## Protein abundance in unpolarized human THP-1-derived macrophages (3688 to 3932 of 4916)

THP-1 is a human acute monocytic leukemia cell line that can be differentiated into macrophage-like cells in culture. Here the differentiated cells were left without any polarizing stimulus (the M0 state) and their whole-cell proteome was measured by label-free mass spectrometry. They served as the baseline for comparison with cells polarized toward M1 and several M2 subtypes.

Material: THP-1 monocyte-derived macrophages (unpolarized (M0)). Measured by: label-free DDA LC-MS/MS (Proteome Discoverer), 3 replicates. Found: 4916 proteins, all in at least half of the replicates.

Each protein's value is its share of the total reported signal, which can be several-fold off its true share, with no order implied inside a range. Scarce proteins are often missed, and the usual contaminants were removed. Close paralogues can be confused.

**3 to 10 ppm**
- Isobutyryl-CoA dehydrogenase, mitochondrial (ACAD8)
- Arf-GAP with GTPase, ANK repeat and PH domain-containing protein 2 (AGAP2)
- Ferroptosis suppressor protein 1 (AIFM2)
- Adenylate kinase 4, mitochondrial (AK4)
- A-kinase anchor protein 17A (AKAP17A)
- Aldehyde dehydrogenase family 3 member A2 (ALDH3A2)
- Delta-1-pyrroline-5-carboxylate dehydrogenase, mitochondrial (ALDH4A1)
- Methylmalonate-semialdehyde/malonate-semialdehyde dehydrogenase [acylating], mitochondrial (ALDH6A1)
- Ankyrin repeat and LEM domain-containing protein 2 (ANKLE2)
- Ankyrin repeat domain-containing protein 13A (ANKRD13A)
- Serine/threonine-protein phosphatase 6 regulatory ankyrin repeat subunit A (ANKRD28)
- Apolipoprotein E (APOE)
- Apolipoprotein L2 (APOL2)
- Rho GTPase-activating protein 31 (ARHGAP31)
- Rho guanine nucleotide exchange factor 11 (ARHGEF11)
- E3 ubiquitin-protein ligase ARIH2 (ARIH2)
- Arylsulfatase A (ARSA)
- Activating signal cointegrator 1 complex subunit 2 (ASCC2)
- Calcium-transporting ATPase type 2C member 1 (ATP2C1)
- Ataxin-7-like protein 3B (ATXN7L3B)
- B-cell receptor-associated protein 29 (BCAP29)
- Bcl-2-related protein A1 (BCL2A1)
- BMP-2-inducible protein kinase (BMP2K)
- Bisphosphoglycerate mutase (BPGM)
- Integrator complex assembly factor BRAT1 (BRAT1)
- BUD13 homolog (BUD13)
- Leydig cell tumor 10 kDa protein homolog (C19orf53)
- C2 domain-containing protein 5 (C2CD5)
- Calcium/calmodulin-dependent protein kinase type II subunit gamma (CAMK2G)
- Carbonyl reductase [NADPH] 3 (CBR3)
- Coiled-coil domain-containing protein 134 (CCDC134)
- Thyroid transcription factor 1-associated protein 26 (CCDC59)
- Programmed cell death 1 ligand 1 (CD274)
- Complement decay-accelerating factor (CD55)
- CD59 glycoprotein (CD59)
- Macrosialin (CD68)
- CD9 antigen (CD9)
- Serine/threonine-protein kinase MRCK beta (CDC42BPB)
- Major centromere autoantigen B (CENPB)
- Ceramide transfer protein (CERT1)
- Small ribosomal subunit protein mS37 (CHCHD1)
- Charged multivesicular body protein 3 (CHMP3)
- CDGSH iron-sulfur domain-containing protein 3, mitochondrial (CISD3)
- CLIP-associating protein 1 (CLASP1)
- COX assembly mitochondrial protein 2 homolog (CMC2)
- CCR4-NOT transcription complex subunit 11 (CNOT11)
- Cytochrome c oxidase assembly factor 4 homolog, mitochondrial (COA4)
- Conserved oligomeric Golgi complex subunit 7 (COG7)
- Coilin (COIL)
- COMM domain-containing protein 8 (COMMD8)
- COP9 signalosome complex subunit 7a (COPS7A)
- Carboxypeptidase Q (CPQ)
- Casein kinase I isoform delta (CSNK1D)
- Cystatin-C (CST3)
- CTP synthase 2 (CTPS2)
- Pro-cathepsin H (CTSH)
- NADH-cytochrome b5 reductase 2 (CYB5R2)
- Ubiquitin carboxyl-terminal hydrolase CYLD (CYLD)
- Diacylglycerol lipase-beta (DAGLB)
- DDB1- and CUL4-associated factor 13 (DCAF13)
- Dynactin subunit 5 (DCTN5)
- Probable ATP-dependent RNA helicase DDX49 (DDX49)
- ATP-dependent RNA helicase DDX55 (DDX55)
- Peroxisomal 2,4-dienoyl-CoA reductase [(3E)-enoyl-CoA-producing] (DECR2)
- Dehydrodolichyl diphosphate synthase complex subunit DHDDS (DHDDS)
- 2-oxoadipate dehydrogenase complex component E1 (DHTKD1)
- ATP-dependent RNA helicase DHX29 (DHX29)
- Disks large-associated protein 4 (DLGAP4)
- Dynein axonemal assembly factor 5 (DNAAF5)
- Dynein axonemal heavy chain 5 (DNAH5)
- Deoxynucleotidyltransferase terminal-interacting protein 2 (DNTTIP2)
- Dynein light chain Tctex-type 3 (DYNLT3)
- Histone-lysine N-methyltransferase EHMT2 (EHMT2)
- ETS-related transcription factor Elf-1 (ELF1)
- RNA polymerase II elongation factor ELL (ELL)
- Elongator complex protein 2 (ELP2)
- Embigin (EMB)
- EMILIN-2 (EMILIN2)
- Histone acetyltransferase p300 (EP300)
- Band 4.1-like protein 3 (EPB41L3)
- General transcription and DNA repair factor IIH helicase subunit XPD (ERCC2)
- 3'-5' exoribonuclease 1 (ERI1)
- ERO1-like protein beta (ERO1B)
- Transcription factor ETV6 (ETV6)
- Junctional adhesion molecule A (F11R)
- Ferrochelatase, mitochondrial (FECH)
- Four and a half LIM domains protein 3 (FHL3)
- Flotillin-1 (FLOT1)
- Protein farnesyltransferase subunit beta (FNTB)
- N-acetylgalactosamine kinase (GALK2)
- N-acetylgalactosamine-6-sulfatase (GALNS)
- Polypeptide N-acetylgalactosaminyltransferase 4 (GALNT4)
- GRIP and coiled-coil domain-containing protein 2 (GCC2)
- Gem-associated protein 4 (GEMIN4)
- Glutamate dehydrogenase 2, mitochondrial (GLUD2)
- Guanine nucleotide-binding protein G(I)/G(S)/G(O) subunit gamma-12 (GNG12)
- Golgi membrane protein 1 (GOLM1)
- Aspartate aminotransferase, cytoplasmic (GOT1)
- Glycerol-3-phosphate dehydrogenase 1-like protein (GPD1L)
- GPN-loop GTPase 1 (GPN1)
- General transcription factor IIE subunit 1 (GTF2E1)
- General transcription factor 3C polypeptide 5 (GTF3C5)
- Beta-glucuronidase (GUSB)
- Heparan-alpha-glucosaminide N-acetyltransferase (HGSNAT)
- Protein Hikeshi (HIKESHI)
- Adenosine 5'-monophosphoramidase HINT3 (HINT3)
- Serine protease HTRA2, mitochondrial (HTRA2)
- Immunoglobulin superfamily member 8 (IGSF8)
- Integrator complex subunit 11 (INTS11)
- Integrator complex subunit 12 (INTS12)
- Integrator complex subunit 4 (INTS4)
- Isochorismatase domain-containing protein 2 (ISOC2)
- Pre-mRNA-splicing factor ISY1 homolog (ISY1)
- Tyrosine-protein kinase JAK2 (JAK2)
- E3 ubiquitin-protein ligase KCMF1 (KCMF1)
- ER lumen protein-retaining receptor 1 (KDELR1)
- Kinesin-like protein KIF13B (KIF13B)
- EKC/KEOPS complex subunit LAGE3 (LAGE3)
- Leukocyte immunoglobulin-like receptor subfamily B member 4 (LILRB4)
- LIM domain-containing protein 2 (LIMD2)
- Lipase maturation factor 2 (LMF2)
- Leucine-rich repeat flightless-interacting protein 2 (LRRFIP2)
- Leucine-rich repeat and WD repeat-containing protein 1 (LRWD1)
- Lymphocyte antigen 75 (LY75)
- Lysozyme C (LYZ)
- Transcription factor MafB (MAFB)
- Mitogen-activated protein kinase kinase kinase 20 (MAP3K20)
- MAP/microtubule affinity-regulating kinase 3 (MARK3)
- Mitochondrial antiviral-signaling protein (MAVS)
- Protein max (MAX)
- Methyl-CpG-binding domain protein 1 (MBD1)
- MAPK regulated corepressor interacting protein 2 (MCRIP2)
- Male-enhanced antigen 1 (MEA1)
- N(6)-adenosine-methyltransferase non-catalytic subunit METTL14 (METTL14)
- N(6)-adenosine-methyltransferase catalytic subunit METTL3 (METTL3)
- Mitochondrial fission factor (MFF)
- MICAL-like protein 1 (MICALL1)
- Mid1-interacting protein 1 (MID1IP1)
- MAP kinase-interacting serine/threonine-protein kinase 1 (MKNK1)
- ER membrane protein complex subunit 5 (MMGT1)
- MOB kinase activator 2 (MOB2)
- Maestro heat-like repeat-containing protein family member 1 (MROH1)
- Large ribosomal subunit protein uL10m (MRPL10)
- Large ribosomal subunit protein uL14m (MRPL14)
- Large ribosomal subunit protein bL33m (MRPL33)
- Large ribosomal subunit protein mL54 (MRPL54)
- Small ribosomal subunit protein uS12m (MRPS12)
- Small ribosomal subunit protein mS40 (MRPS18B)
- Small ribosomal subunit protein bS21m (MRPS21)
- Metal regulatory transcription factor 1 (MTF1)
- Mitochondrial ribosome-associated GTPase 1 (MTG1)
- Mevalonate kinase (MVK)
- NAD kinase (NADK)
- Nuclear cap-binding protein subunit 3 (NCBP3)
- NADH dehydrogenase [ubiquinone] 1 alpha subcomplex subunit 3 (NDUFA3)
- Negative elongation factor A (NELFA)
- 60S ribosome subunit biogenesis protein NIP7 homolog (NIP7)
- Nischarin (NISCH)
- Nucleolar protein 10 (NOL10)
- Polynucleotide 5'-hydroxyl-kinase NOL9 (NOL9)
- Nucleolar protein 14 (NOP14)
- Neurogenic locus notch homolog protein 1 (NOTCH1)
- Neurogenic locus notch homolog protein 2 (NOTCH2)
- tRNA (cytosine(72)-C(5))-methyltransferase NSUN6 (NSUN6)
- N-terminal Xaa-Pro-Lys N-methyltransferase 1 (NTMT1)
- ADP-ribose pyrophosphatase, mitochondrial (NUDT9)
- Protein odr-4 homolog (ODR4)
- Opioid growth factor receptor-like protein 1 (OGFRL1)
- ORM1-like protein 2 (ORMDL2)
- Proton-activated chloride channel (PACC1)
- Serine/threonine-protein kinase PAK 1 (PAK1)
- Protein mono-ADP-ribosyltransferase PARP10 (PARP10)
- Probable proline--tRNA ligase, mitochondrial (PARS2)
- GPI-anchor transamidase component PIGU (PIGU)
- Bifunctional polynucleotide phosphatase/kinase (PNKP)
- DNA-directed RNA polymerase I subunit RPA49 (POLR1E)
- DNA-directed RNA polymerase I subunit RPA43 (POLR1F)
- Periphilin-1 (PPHLN1)
- Serine/threonine-protein phosphatase 2A 55 kDa regulatory subunit B delta isoform (PPP2R2D)
- Serine/threonine-protein phosphatase 2A 56 kDa regulatory subunit alpha isoform (PPP2R5A)
- Serine/threonine-protein phosphatase 2A 56 kDa regulatory subunit epsilon isoform (PPP2R5E)
- Serine/threonine-protein phosphatase 4 regulatory subunit 1 (PPP4R1)
- PH and SEC7 domain-containing protein 3 (PSD3)
- Receptor-type tyrosine-protein phosphatase gamma (PTPRG)
- Poliovirus receptor (PVR)
- Ras-related protein Rab-3D (RAB3D)
- RNA-binding protein 5 (RBM5)
- RNA 3'-terminal phosphate cyclase-like protein (RCL1)
- Reticulocalbin-2 (RCN2)
- Receptor expression-enhancing protein 3 (REEP3)
- Receptor expression-enhancing protein 4 (REEP4)
- Reticulophagy regulator 2 (RETREG2)
- RNA exonuclease 4 (REXO4)
- Receptor-interacting serine/threonine-protein kinase 1 (RIPK1)
- Required for meiotic nuclear division protein 1 homolog (RMND1)
- E3 ubiquitin-protein ligase RNF220 (RNF220)
- Ribosomal protein eS27-like (RPS27L)
- Ribosomal RNA processing protein 1 homolog B (RRP1B)
- Ribosomal RNA-processing protein 7 homolog A (RRP7A)
- RWD domain-containing protein 1 (RWDD1)
- Retinoic acid receptor RXR-beta (RXRB)
- Succinate dehydrogenase [ubiquinone] cytochrome b small subunit, mitochondrial (SDHD)
- Serine incorporator 1 (SERINC1)
- Sestrin-2 (SESN2)
- Probable helicase senataxin (SETX)
- Sideroflexin-4 (SFXN4)
- Endophilin-B2 (SH3GLB2)
- ADP/ATP translocase 1 (SLC25A4)
- Mitochondrial outer membrane protein SLC25A46 (SLC25A46)
- Long-chain fatty acid transport protein 1 (SLC27A1)
- Glucose-6-phosphate exchanger SLC37A2 (SLC37A2)
- Schlafen family member 5 (SLFN5)
- Snurportin-1 (SNUPN)
- SPATS2-like protein (SPATS2L)
- Signal transducer and activator of transcription 2 (STAT2)
- Starch-binding domain-containing protein 1 (STBD1)
- Syntaxin-18 (STX18)
- Pre-mRNA-splicing factor SYF2 (SYF2)
- Serine/threonine-protein kinase TAO1 (TAOK1)
- Tubulin-specific chaperone C (TBCC)
- Dimethyladenosine transferase 1, mitochondrial (TFB1M)
- Mitochondrial import inner membrane translocase subunit Tim23 (TIMM23)
- Transducin-like enhancer protein 3 (TLE3)
- Protein TMED8 (TMED8)
- Transmembrane protein 245 (TMEM245)
- Transmembrane protein 59 (TMEM59)
- Tumor necrosis factor alpha-induced protein 3 (TNFAIP3)
- Torsin-2A (TOR2A)
- Taperin (TPRN)
- Transformation/transcription domain-associated protein (TRRAP)
- TSC22 domain family protein 4 (TSC22D4)
- Ubiquitin/ISG15-conjugating enzyme E2 L6 (UBE2L6)
- E3 ubiquitin-protein ligase UBR5 (UBR5)
- Ubiquinol-cytochrome c reductase complex assembly factor 2 (UQCC2)
- U3 small nucleolar RNA-associated protein 15 homolog (UTP15)
- U3 small nucleolar RNA-associated protein 18 homolog (UTP18)
- Very low-density lipoprotein receptor (VLDLR)
- Vacuolar protein sorting-associated protein 33A (VPS33A)
- Vam6/Vps39-like protein (VPS39)
- tRNA (34-2'-O)-methyltransferase regulator WDR6 (WDR6)
- Y-box-binding protein 3 (YBX3)
- Zinc finger C3HC-type protein 1 (ZC3HC1)
- Zinc finger MIZ domain-containing protein 1 (ZMIZ1)
- Zinc finger protein 281 (ZNF281)
- NFX1-type zinc finger-containing protein 1 (ZNFX1)